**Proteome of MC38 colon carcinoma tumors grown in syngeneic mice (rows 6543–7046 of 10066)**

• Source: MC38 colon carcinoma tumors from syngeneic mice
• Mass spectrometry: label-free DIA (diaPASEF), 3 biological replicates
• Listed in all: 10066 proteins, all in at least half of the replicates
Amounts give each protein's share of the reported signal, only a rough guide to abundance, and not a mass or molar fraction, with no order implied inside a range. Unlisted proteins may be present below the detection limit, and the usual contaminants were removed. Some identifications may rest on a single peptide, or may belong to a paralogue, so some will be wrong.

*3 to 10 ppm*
Gene,Description
Abat,"4-aminobutyrate aminotransferase, mitochondrial"
Abca5,Cholesterol transporter ABCA5
Abca9,ATP-binding cassette sub-family A member 9
Abcg1,ATP-binding cassette sub-family G member 1
Abhd3,Phospholipase ABHD3
Abi2,Abl interactor 2
Abl1,Tyrosine-protein kinase ABL1
Ablim1,Actin-binding LIM protein 1
Acd,Adrenocortical dysplasia protein
Acp5,Tartrate-resistant acid phosphatase type 5
Adck5,Uncharacterized aarF domain-containing protein kinase 5
Adcy5,Adenylate cyclase type 5
Adcy7,Adenylate cyclase type 7
Adgrl2,Adhesion G protein-coupled receptor L2
Aebp2,Zinc finger protein AEBP2
Afg2b,ATPase family gene 2 protein homolog B
Aftph,Aftiphilin
Agtpbp1,Cytosolic carboxypeptidase 1
Alas1,"5-aminolevulinate synthase, non-specific, mitochondrial"
Aldh5a1,"Succinate-semialdehyde dehydrogenase, mitochondrial"
Alox15,Polyunsaturated fatty acid lipoxygenase ALOX15
Amot,Angiomotin
Ankrd28,Serine/threonine-protein phosphatase 6 regulatory ankyrin repeat subunit A
Aoah,Acyloxyacyl hydrolase
Ap5m1,AP-5 complex subunit mu-1
Ap5s1,AP-5 complex subunit sigma-1
Apbb2,Amyloid beta precursor protein binding family B member 2
Apex2,DNA-(apurinic or apyrimidinic site) endonuclease 2
Apobec1,C->U-editing enzyme APOBEC-1
Apod,Apolipoprotein D
Apom,Apolipoprotein M
Aptx,Aprataxin
Arb2a,Cotranscriptional regulator ARB2A
Arf2,ADP-ribosylation factor 2
Arhgap12,Rho GTPase-activating protein 12
Arhgap27,Rho GTPase-activating protein 27
Arhgap35,Rho GTPase-activating protein 35
Arhgef10l,Rho guanine nucleotide exchange factor 10-like protein
Arhgef18,Rho guanine nucleotide exchange factor 18
Arl14ep,ARL14 effector protein
Arl15,ADP-ribosylation factor-like protein 15
Asah2,Neutral ceramidase
Atf1,Cyclic AMP-dependent transcription factor ATF-1
Atf6b,Cyclic AMP-dependent transcription factor ATF-6 beta
Atf7,Cyclic AMP-dependent transcription factor ATF-7
Atf7ip,Activating transcription factor 7-interacting protein 1
Atg9a,Autophagy-related protein 9A
Aurka,Aurora kinase A
Aurkaip1,Small ribosomal subunit protein mS38
B3galnt1,"UDP-GalNAc:beta-1,3-N-acetylgalactosaminyltransferase 1"
Bbs1,BBSome complex member BBS1
Bcl2,Apoptosis regulator Bcl-2
Bclaf3,BCLAF1 and THRAP3 family member 3
Bcr,Breakpoint cluster region protein
Bend3,BEN domain-containing protein 3
Bin3,Bridging integrator 3
Bmi1,Polycomb complex protein BMI-1
Bmpr2,Bone morphogenetic protein receptor type-2
Borcs7,BLOC-1-related complex subunit 7
Brca1,Breast cancer type 1 susceptibility protein homolog
Brf1,Transcription factor IIIB 90 kDa subunit
Brms1l,Breast cancer metastasis-suppressor 1-like protein
Brpf3,Bromodomain and PHD finger-containing protein 3
Brwd1,Bromodomain and WD repeat-containing protein 1
Bscl2,Seipin
Bud23,18S rRNA (guanine-N(7))-methyltransferase
C1qtnf6,Complement C1q tumor necrosis factor-related protein 6
C1s1,Complement C1s-1 subcomponent
C2cd2l,Phospholipid transfer protein C2CD2L
C8g,Complement component C8 gamma chain
C9,Complement component C9
C9orf72,Guanine nucleotide exchange factor C9orf72 homolog
Ca9,Carbonic anhydrase 9
Cacna1s,Voltage-dependent L-type calcium channel subunit alpha-1S
Camsap1,Calmodulin-regulated spectrin-associated protein 1
Camsap2,Calmodulin-regulated spectrin-associated protein 2
Capn7,Calpain-7
Casp2,Caspase-2
Ccdc88c,Protein Daple
Ccl8,C-C motif chemokine 8
Ccm2,Cerebral cavernous malformations protein 2 homolog
Ccnb2,G2/mitotic-specific cyclin-B2
Ccnc,Cyclin-C
Ccnl2,Cyclin-L2
Ccny,Cyclin-Y
Cd300lf,CMRF35-like molecule 1
Cdk12,Cyclin-dependent kinase 12
Cdk18,Cyclin-dependent kinase 18
Cdk8,Cyclin-dependent kinase 8
Cdpf1,Cysteine-rich DPF motif domain-containing protein 1
Cdyl,Chromodomain Y-like protein
Celsr3,Cadherin EGF LAG seven-pass G-type receptor 3
Cenpb,Major centromere autoantigen B
Cenph,Centromere protein H
Cenpp,Centromere protein P
Cep128,Centrosomal protein of 128 kDa
Cfap410,Cilia- and flagella-associated protein 410
Cfap61,Cilia- and flagella-associated protein 61
Cgn,Cingulin
Cgrrf1,Cell growth regulator with RING finger domain protein 1
Chml,Rab proteins geranylgeranyltransferase component A 2
Chst12,Carbohydrate sulfotransferase 12
Chst2,Carbohydrate sulfotransferase 2
Cldn5,Claudin-5
Clock,Circadian locomoter output cycles protein kaput
Clstn1,Calsyntenin-1
Cmtm6,CKLF-like MARVEL transmembrane domain-containing protein 6
Cnrip1,CB1 cannabinoid receptor-interacting protein 1
Coa8,Cytochrome c oxidase assembly factor 8
Col16a1,Collagen alpha-1(XVI) chain
Colec12,Collectin-12
Coq3,"Ubiquinone biosynthesis O-methyltransferase, mitochondrial"
Coro2a,Coronin-2A
Cox16,"Cytochrome c oxidase assembly protein COX16 homolog, mitochondrial"
Cpxm1,Probable carboxypeptidase X1
Csnk1g2,Casein kinase I isoform gamma-2
Csrp3,Cysteine and glycine-rich protein 3
Ctsk,Cathepsin K
Cxxc4,CXXC-type zinc finger protein 4
Cyth3,Cytohesin-3
Dcaf5,DDB1- and CUL4-associated factor 5
Dcp1a,mRNA-decapping enzyme 1A
Ddhd1,Phospholipase DDHD1
Dennd11,DENN domain-containing protein 11
Dennd4b,DENN domain-containing protein 4B
Dennd6a,Protein DENND6A
Dnajc30,"DnaJ homolog subfamily C member 30, mitochondrial"
Dnttip1,Deoxynucleotidyltransferase terminal-interacting protein 1
Dock3,Dedicator of cytokinesis protein 3
Dock4,Dedicator of cytokinesis protein 4
Dock5,Dedicator of cytokinesis protein 5
Dop1b,Protein DOP1B
Dpep1,Dipeptidase 1
Dpt,Dermatopontin
Dtd2,D-aminoacyl-tRNA deacylase 2
Dus2,tRNA-dihydrouridine(20) synthase [NAD(P)+]-like
Dusp19,Dual specificity protein phosphatase 19
Dxo,Decapping and exoribonuclease protein
Eef2kmt,Protein-lysine N-methyltransferase EEF2KMT
Ehbp1,EH domain-binding protein 1
Eln,Elastin
Elovl5,Very long chain fatty acid elongase 5
Emsy,BRCA2-interacting transcriptional repressor EMSY
Entpd7,Ectonucleoside triphosphate diphosphohydrolase 7
Eola1,Protein EOLA1
Epb41l5,Band 4.1-like protein 5
Ephb2,Ephrin type-B receptor 2
Ephb3,Ephrin type-B receptor 3
Esco2,N-acetyltransferase ESCO2
Etfrf1,Electron transfer flavoprotein regulatory factor 1
Evi2b,Protein EVI2B
F3,Tissue factor
Fads3,Fatty acid desaturase 3
Fahd2a,"Oxaloacetate tautomerase Fahd2a, mitochondrial"
Fanca,Fanconi anemia group A protein homolog
Fancl,E3 ubiquitin-protein ligase FANCL
Fbxl2,F-box/LRR-repeat protein 2
Fbxo11,F-box only protein 11
Fbxo5,F-box only protein 5
Fgd2,"FYVE, RhoGEF and PH domain-containing protein 2"
Fgfr1,Fibroblast growth factor receptor 1
Filip1l,Filamin A-interacting protein 1-like
Fn3krp,Ketosamine-3-kinase
Fosl1,Fos-related antigen 1
Fra10ac1,Protein FRA10AC1 homolog
Fras1,Extracellular matrix organizing protein FRAS1
G6pc3,Glucose-6-phosphatase 3
Gcfc2,Intron Large complex component GCFC2
Gemin6,Gem-associated protein 6
Gemin8,Gem-associated protein 8
Ggt7,Glutathione hydrolase 7
Gid4,Glucose-induced degradation protein 4 homolog
Gimap9,GTPase IMAP family member 9
Gk5,Glycerol kinase 5
Gna15,Guanine nucleotide-binding protein subunit alpha-15
Gon7,EKC/KEOPS complex subunit GON7
Gpatch1,G patch domain-containing protein 1
Gpatch4,G patch domain-containing protein 4
Gpc6,Glypican-6
Gramd4,GRAM domain-containing protein 4
Gskip,GSK3B-interacting protein
Gtpbp2,GTP-binding protein 2
Gtpbp6,Putative GTP-binding protein 6
Gucy2e,Retinal guanylyl cyclase 1
Gzmb,"Granzyme B(G,H)"
H2ax,Histone H2AX
H2bc21,Histone H2B type 2-E
Hbb-bh1,Hemoglobin subunit beta-H1
Hemk1,MTRF1L release factor glutamine methyltransferase
Hif1an,Hypoxia-inducible factor 1-alpha inhibitor
Hmga1,High mobility group protein HMG-I/HMG-Y
Hspa12a,Heat shock 70 kDa protein 12A
Ido1,"Indoleamine 2,3-dioxygenase 1"
Ift27,Intraflagellar transport protein 27 homolog
Ighv3-6,Ig heavy chain V region 3-6
Igsf1,Immunoglobulin superfamily member 1
Igsf6,Immunoglobulin superfamily member 6
Il2rg,Cytokine receptor common subunit gamma
Inpp4a,Inositol polyphosphate-4-phosphatase type I A
Insig2,Insulin-induced gene 2 protein
Ints15,Integrator complex subunit 15
Iqcb1,IQ calmodulin-binding motif-containing protein 1
Irf8,Interferon regulatory factor 8
Isoc2b,Isochorismatase domain-containing protein 2B
Itga2,Integrin alpha-2
Itga9,Integrin alpha-9
Jmjd7,Bifunctional peptidase and (3S)-lysyl hydroxylase Jmjd7
Kat14,Cysteine-rich protein 2-binding protein
Kbtbd11,Kelch repeat and BTB domain-containing protein 11
Kbtbd4,Kelch repeat and BTB domain-containing protein 4
Kdm3a,Lysine-specific demethylase 3A
Klf4,Krueppel-like factor 4
Knop1,Lysine-rich nucleolar protein 1
Knstrn,Small kinetochore-associated protein
Leprotl1,Leptin receptor overlapping transcript-like 1
Lhpp,Phospholysine phosphohistidine inorganic pyrophosphate phosphatase
Lin9,Protein lin-9 homolog
Lipt2,"Octanoyl-[acyl-carrier-protein]:protein N-octanoyltransferase LIPT2, mitochondrial"
Lrrc41,Leucine-rich repeat-containing protein 41
Lrrc45,Leucine-rich repeat-containing protein 45
Lrsam1,E3 ubiquitin-protein ligase LRSAM1
Ly6a,Lymphocyte antigen 6A-2/6E-1
Ly6c2,Lymphocyte antigen 6C2
Lyset,Lysosomal enzyme trafficking factor
Macrod1,ADP-ribose glycohydrolase MACROD1
Macroh2a2,Core histone macro-H2A.2
Mafk,Transcription factor MafK
Mapre3,Microtubule-associated protein RP/EB family member 3
Marveld1,MARVEL domain-containing protein 1
Mast2,Microtubule-associated serine/threonine-protein kinase 2
Mast4,Microtubule-associated serine/threonine-protein kinase 4
Maz,Myc-associated zinc finger protein
Mblac2,Acyl-coenzyme A thioesterase MBLAC2
Mboat2,Membrane-bound glycerophospholipid O-acyltransferase 2
Mcoln1,Mucolipin-1
Med8,Mediator of RNA polymerase II transcription subunit 8
Mest,Mesoderm-specific transcript protein
Mettl2,tRNA N(3)-cytidine methyltransferase METTL2
Mettl6,tRNA N(3)-cytidine methyltransferase METTL6
Mex3d,RNA-binding protein MEX3D
Mfap2,Microfibrillar-associated protein 2
Mfsd11,UNC93-like protein MFSD11
Micall2,MICAL-like protein 2
Micu3,"Calcium uptake protein 3, mitochondrial"
Miga2,Mitoguardin 2
Mmadhc,Cobalamin trafficking protein CblD
Mmp12,Macrophage metalloelastase
Mmp8,Neutrophil collagenase
Mmp9,Matrix metalloproteinase-9
Mocs1,Molybdenum cofactor biosynthesis protein 1
Mon1a,Vacuolar fusion protein MON1 homolog A
Mpzl1,Myelin protein zero-like protein 1
Mrm2,"rRNA methyltransferase 2, mitochondrial"
Msantd2,Myb/SANT-like DNA-binding domain-containing protein 2
Msl2,E3 ubiquitin-protein ligase MSL2
Msx1,Homeobox protein MSX-1
Mtnd4l,NADH-ubiquinone oxidoreductase chain 4L
Mtrf1l,"Peptide chain release factor 1-like, mitochondrial"
Myo19,Unconventional myosin-XIX
Myo7a,Unconventional myosin-VIIa
Naa38,"N-alpha-acetyltransferase 38, NatC auxiliary subunit"
Naalad2,N-acetylated-alpha-linked acidic dipeptidase 2
Nab1,NGFI-A-binding protein 1
Nabp1,SOSS complex subunit B2
Naip2,Baculoviral IAP repeat-containing protein 1b
Nanp,N-acylneuraminate-9-phosphatase
Ncoa6,Nuclear receptor coactivator 6
Nemp2,Nuclear envelope integral membrane protein 2
Nexn,Nexilin
Nhsl3,NHS-like protein 3
Nin,Ninein
Ninj1,Ninjurin-1
Nipa2,Magnesium transporter NIPA2
Nkiras2,NF-kappa-B inhibitor-interacting Ras-like protein 2
Noct,Nocturnin
Nom1,Nucleolar MIF4G domain-containing protein 1
Nos3,Nitric oxide synthase 3
Npr1,Atrial natriuretic peptide receptor 1
Nsd3,Histone-lysine N-methyltransferase NSD3
Nsl1,Kinetochore-associated protein NSL1 homolog
Nsmaf,Protein FAN
Ntaq1,Protein N-terminal glutamine amidohydrolase
Nudt17,m7GpppN-mRNA hydrolase NUDT17
Oas3,2'-5'-oligoadenylate synthase 3
Ogg1,N-glycosylase/DNA lyase
Olfml2b,Olfactomedin-like protein 2B
Orc6,Origin recognition complex subunit 6
Osbpl2,Oxysterol-binding protein-related protein 2
P01671,Ig kappa chain V-III region PC 7175
P01756,Ig heavy chain V region MOPC 104E
P01787,Ig heavy chain V regions TEPC 15/S107/HPCM1/HPCM2/HPCM3
P01801,Ig heavy chain V-III region J606
P01804,Ig heavy chain V-III region HPC76
Pals1,Protein PALS1
Pan2,PAN2-PAN3 deadenylation complex catalytic subunit Pan2
Parp16,Protein mono-ADP-ribosyltransferase PARP16
Pbx3,Pre-B-cell leukemia transcription factor 3
Pcif1,mRNA (2'-O-methyladenosine-N(6)-)-methyltransferase
Pcmtd2,Protein-L-isoaspartate O-methyltransferase domain-containing protein 2
Pdgfra,Platelet-derived growth factor receptor alpha
Pdrg1,p53 and DNA damage-regulated protein 1
Pex12,Peroxisome assembly protein 12
Pex19,Peroxisomal biogenesis factor 19
Pglyrp1,Peptidoglycan recognition protein 1
Phf11a,PHD finger protein 11A
Phf23,PHD finger protein 23
Phldb2,Pleckstrin homology-like domain family B member 2
Phospho2,Pyridoxal phosphate phosphatase PHOSPHO2
Pigq,Phosphatidylinositol N-acetylglucosaminyltransferase subunit Q
Pigx,"GPI alpha-1,4-mannosyltransferase I, stabilizing subunit"
Pik3ap1,Phosphoinositide 3-kinase adapter protein 1
Pik3r2,Phosphatidylinositol 3-kinase regulatory subunit beta
Pirb,Paired immunoglobulin-like receptor B
Pithd1,PITH domain-containing protein 1
Pkp4,Plakophilin-4
Pla1a,Phospholipase A1 member A
Plk2,Serine/threonine-protein kinase PLK2
Plxdc2,Plexin domain-containing protein 2
Pmepa1,Protein TMEPAI
Pomp,Proteasome maturation protein
Pomt1,Protein O-mannosyl-transferase 1
Pomt2,Protein O-mannosyl-transferase 2
Pop5,Ribonuclease P/MRP protein subunit POP5
Ppm1h,Protein phosphatase 1H
Ppp1r2,Protein phosphatase inhibitor 2
Prex1,"Phosphatidylinositol 3,4,5-trisphosphate-dependent Rac exchanger 1 protein"
Prkag2,5'-AMP-activated protein kinase subunit gamma-2
Prmt6,Protein arginine N-methyltransferase 6
Proz,Vitamin K-dependent protein Z
Prpf18,Pre-mRNA-splicing factor 18
Ptpn14,Tyrosine-protein phosphatase non-receptor type 14
Ptrh1,Probable peptidyl-tRNA hydrolase
Pyroxd1,Pyridine nucleotide-disulfide oxidoreductase domain-containing protein 1
Q9D2X8,Uncharacterized protein C8orf76 homolog
Qser1,Glutamine and serine-rich protein 1
Rab20,Ras-related protein Rab-20
Rab7b,Ras-related protein Rab-7b
Rad51c,DNA repair protein RAD51 homolog 3
Ranbp6,Ran-binding protein 6
Rarg,Retinoic acid receptor gamma
Rasa2,Ras GTPase-activating protein 2
Rasip1,Ras-interacting protein 1
Rassf5,Ras association domain-containing protein 5
Rbfox3,RNA binding protein fox-1 homolog 3
Rbm43,RNA-binding protein 43
Rbm47,RNA-binding protein 47
Rc3h1,Roquin-1
Rcbtb2,RCC1 and BTB domain-containing protein 2
Rchy1,RING finger and CHY zinc finger domain-containing protein 1
Retreg2,Reticulophagy regulator 2
Rgl1,Ral guanine nucleotide dissociation stimulator-like 1
Rhoj,Rho-related GTP-binding protein RhoJ
Rin2,Ras and Rab interactor 2
Rint1,RAD50-interacting protein 1
Rnase4,Ribonuclease 4
Rnf128,E3 ubiquitin-protein ligase RNF128
Rnf185,E3 ubiquitin-protein ligase RNF185
Rpe,Ribulose-phosphate 3-epimerase
Rttn,Rotatin
S1pr1,Sphingosine 1-phosphate receptor 1
S1pr2,Sphingosine 1-phosphate receptor 2
Sap30l,Histone deacetylase complex subunit SAP30L
Sbf2,Myotubularin-related protein 13
Scaf1,"Splicing factor, arginine/serine-rich 19"
Scamp5,Secretory carrier-associated membrane protein 5
Scap,Sterol regulatory element-binding protein cleavage-activating protein
Scarf1,Scavenger receptor class F member 1
Scly,Selenocysteine lyase
Scrn2,Secernin-2
Sdc1,Syndecan-1
Sema4a,Semaphorin-4A
Sema4b,Semaphorin-4B
Sema5a,Semaphorin-5A
Senp7,Sentrin-specific protease 7
Serpina3f,Serine protease inhibitor A3F
Serpine1,Plasminogen activator inhibitor 1
Setd2,Histone-lysine N-methyltransferase SETD2
Sgk3,Serine/threonine-protein kinase Sgk3
Sh2b1,SH2B adapter protein 1
Shprh,E3 ubiquitin-protein ligase SHPRH
Siglec12,Sialic acid-binding Ig-like lectin 12
Sinhcaf,SIN3-HDAC complex-associated factor
Sipa1l3,Signal-induced proliferation-associated 1-like protein 3
Sirt4,"NAD-dependent protein lipoamidase sirtuin-4, mitochondrial"
Six4,Homeobox protein SIX4
Slain2,SLAIN motif-containing protein 2
Slc12a6,Solute carrier family 12 member 6
Slc17a5,Sialin
Slc19a1,Reduced folate transporter
Slc20a2,Sodium-dependent phosphate transporter 2
Slc25a15,Mitochondrial ornithine transporter 1
Slc25a28,Mitoferrin-2
Slc25a31,ADP/ATP translocase 4
Slc2a8,"Solute carrier family 2, facilitated glucose transporter member 8"
Slc31a2,Protein SLC31A2
Slc35b4,Nucleotide sugar transporter SLC35B4
Slc35d1,Nucleotide sugar transporter SLC35D1
Slc36a1,Proton-coupled amino acid transporter 1
Slc6a8,Sodium- and chloride-dependent creatine transporter 1
Slco2a1,Solute carrier organic anion transporter family member 2A1
Smap,Small acidic protein
Smdt1,"Essential MCU regulator, mitochondrial"
Smim14,Small integral membrane protein 14
Smyd2,N-lysine methyltransferase SMYD2
Snx21,Sorting nexin-21
Snx29,Sorting nexin-29
Sort1,Sortilin
Spen,Msx2-interacting protein
Spg11,Spatacsin
Spindoc,Spindlin interactor and repressor of chromatin-binding protein
Sppl3,Signal peptide peptidase-like 3
Spty2d1,Protein SPT2 homolog
Sra1,Steroid receptor RNA activator 1
Sspn,Sarcospan
St3gal4,"CMP-N-acetylneuraminate-beta-galactosamide-alpha-2,3-sialyltransferase 4"
Stard4,StAR-related lipid transfer protein 4
Ston2,Stonin-2
Suv39h1,Histone-lysine N-methyltransferase SUV39H1
Szt2,KICSTOR complex protein SZT2
Tbc1d20,TBC1 domain family member 20
Tbc1d23,TBC1 domain family member 23
Tbc1d24,TBC1 domain family member 24
Tcf7l2,Transcription factor 7-like 2
Tcn2,Transcobalamin-2
Tdrd3,Tudor domain-containing protein 3
Tead1,Transcriptional enhancer factor TEF-1
Tenm3,Teneurin-3
Tfdp1,Transcription factor Dp-1
Tfpt,TCF3 fusion partner homolog
Tgfbrap1,Transforming growth factor-beta receptor-associated protein 1
Tgs1,Trimethylguanosine synthase
Thg1l,Probable tRNA(His) guanylyltransferase
Ticam2,TIR domain-containing adapter molecule 2
Tmem143,Transmembrane protein 143
Tmem184b,Transmembrane protein 184B
Tmem222,Transmembrane protein 222
Tmem242,Transmembrane protein 242
Tmlhe,"Trimethyllysine dioxygenase, mitochondrial"
Tmod2,Tropomodulin-2
Tnfrsf22,Tumor necrosis factor receptor superfamily member 22
Tnk2,Activated CDC42 kinase 1
Tox4,TOX high mobility group box family member 4
Trafd1,TRAF-type zinc finger domain-containing protein 1
Trarg1,Trafficking regulator of GLUT4 1
Trdmt1,tRNA (cytosine(38)-C(5))-methyltransferase
Trim26,Tripartite motif-containing protein 26
Trim36,E3 ubiquitin-protein ligase Trim36
Trim41,E3 ubiquitin-protein ligase TRIM41
Trip4,Activating signal cointegrator 1
Trip6,Thyroid receptor-interacting protein 6
Trnau1ap,tRNA selenocysteine 1-associated protein 1
Trpm4,Transient receptor potential cation channel subfamily M member 4
Trub1,Pseudouridylate synthase TRUB1
Trub2,"Pseudouridylate synthase TRUB2, mitochondrial"
Tsc22d3,TSC22 domain family protein 3
Ttc19,"Tetratricopeptide repeat protein 19, mitochondrial"
Ttc21b,Tetratricopeptide repeat protein 21B
Ttc39c,Tetratricopeptide repeat protein 39C
Tut7,Terminal uridylyltransferase 7
Twsg1,Twisted gastrulation protein homolog 1
Tysnd1,Peroxisomal leader peptide-processing protease
Uba52,Ubiquitin-ribosomal protein eL40 fusion protein
Ubap1,Ubiquitin-associated protein 1
Ube2b,Ubiquitin-conjugating enzyme E2 B
Ubxn2b,UBX domain-containing protein 2B
Ubxn8,UBX domain-containing protein 8
Ugcg,Ceramide glucosyltransferase
Unc119,Protein unc-119 homolog A
Uqcc5,Ubiquinol-cytochrome c reductase complex assembly factor 5
Usp30,Ubiquitin carboxyl-terminal hydrolase 30
Usp53,Ubiquitin carboxyl-terminal hydrolase 53
Vamp2,Vesicle-associated membrane protein 2
Vangl1,Vang-like protein 1
Vav2,Guanine nucleotide exchange factor VAV2
Vcpkmt,Protein N-lysine methyltransferase METTL21D
Vps54,Vacuolar protein sorting-associated protein 54
Vwf,von Willebrand factor
Wdfy4,WD repeat- and FYVE domain-containing protein 4
Wdr73,Integrator complex assembly factor WDR73
Xiap,E3 ubiquitin-protein ligase XIAP
Xylb,Xylulose kinase
Xylt2,Xylosyltransferase 2
Zbtb33,Transcriptional regulator Kaiso
Zcchc4,rRNA N(6)-adenosine-methyltransferase ZCCHC4
Zdhhc3,Palmitoyltransferase ZDHHC3
Zdhhc4,Palmitoyltransferase ZDHHC4
Zdhhc5,Palmitoyltransferase ZDHHC5
Zeb1,Zinc finger E-box-binding homeobox 1
Zeb2,Zinc finger E-box-binding homeobox 2
Zfand1,AN1-type zinc finger protein 1
Zfhx3,Zinc finger homeobox protein 3
Zfx,Zinc finger X-chromosomal protein
Zfyve27,Protrudin
Zhx1,Zinc fingers and homeoboxes protein 1
Znf131,Zinc finger protein 131
Znf148,Zinc finger protein 148
Znf280d,Zinc finger protein 280D
Znf318,Zinc finger protein 318
Znf511,Zinc finger protein 511
Znf516,Zinc finger protein 516
Znf787,Zinc finger protein 787
Znf830,Zinc finger protein 830
Zranb2,Zinc finger Ran-binding domain-containing protein 2
Zrsr2,U2 small nuclear ribonucleoprotein auxiliary factor 35 kDa subunit-related protein 2